## Mouse fetal liver lipids 12 h after maternal intratracheal LPS versus vehicle, positive-ion mode

On gestation day 17, pregnant mice were exposed to lipopolysaccharide or vehicle by intratracheal instillation. This produces lung inflammation in the mother without directly dosing the fetus. Livers from female fetuses were collected after 12 h and analysed by LC-MS lipidomics in positive-ion mode.

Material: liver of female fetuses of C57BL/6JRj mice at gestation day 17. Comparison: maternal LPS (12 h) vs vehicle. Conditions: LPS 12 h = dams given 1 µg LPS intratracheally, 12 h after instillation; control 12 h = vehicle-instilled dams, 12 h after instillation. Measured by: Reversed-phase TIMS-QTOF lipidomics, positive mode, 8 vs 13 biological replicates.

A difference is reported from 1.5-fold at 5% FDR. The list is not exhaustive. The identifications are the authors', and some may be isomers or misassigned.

Of 577 compounds compared, 33 were higher and 3 lower in “LPS 12 h” than in “control 12 h”.

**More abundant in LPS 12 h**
name,fold,consistent_replicates
TG 18:3_22:6_22:6,3.6x,8/8
TG 14:1_22:6_22:6,3x,8/8
TG 16:2_22:6_22:6,3x,8/8
DG 18:2_22:6,2.9x,8/8
CAR 16:2,2.9x,8/8
TG 22:6_22:6_22:6,2.5x,8/8
TG 18:2_22:5_22:6,2.5x,8/8
TG 20:4_22:6_22:6,2.5x,8/8
TG 16:1_22:6_22:6,2.5x,8/8
TG 18:2_18:3_22:6,2.3x,8/8
CAR 14:1,2.3x,8/8
TG 18:2_20:4_22:6,2.3x,8/8
TG 17:1_18:2_22:6,2.2x,8/8
TG 12:0_18:2_22:6,2.2x,8/8
TG 18:1_22:6_22:6,2.1x,8/8
TG 18:2_22:6_24:6,2x,8/8
TG 16:1_18:2_22:6,1.9x,8/8
TG 14:0_18:2_22:6,1.8x,8/8
CAR 18:1;O,1.8x,8/8
TG 15:0_22:6_22:6,1.8x,8/8
TG 18:2_18:2_22:6,1.7x,8/8
CAR 16:1,1.6x,8/8
PC 38:8,1.6x,8/8
BMP 22:6_22:6,1.6x,8/8
PC 38:7,1.6x,8/8
PE 22:6_22:6,1.6x,8/8
CAR 12:0,1.6x,8/8
DG 18:2_18:2,1.6x,7/8
CE 22:4,1.6x,8/8
TG 18:2_18:3_18:3,1.5x,8/8
Cer 18:2;O2/22:1,1.5x,8/8
PC 11:0_24:3,1.5x,8/8
TG 22:5_22:6_22:6,1.5x,8/8

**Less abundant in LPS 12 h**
molecule,fold,consistent_replicates
TG 14:0_14:0_16:0,1.6x,8/8
TG 14:0_16:0_16:1,1.5x,8/8
PI 34:1,1.5x,8/8

The increases are dominated by triglycerides containing 22:6 chains, from TG 18:3_22:6_22:6 at 3.6-fold down to species with a single 22:6. Acylcarnitines and 22:6-rich phospholipids such as BMP 22:6_22:6 also rise. The few decreases are two short-chain triglycerides, such as TG 14:0_14:0_16:0, and one phosphatidylinositol. Double-bond positions are not resolved, so 22:6 is most likely but not certainly docosahexaenoic acid.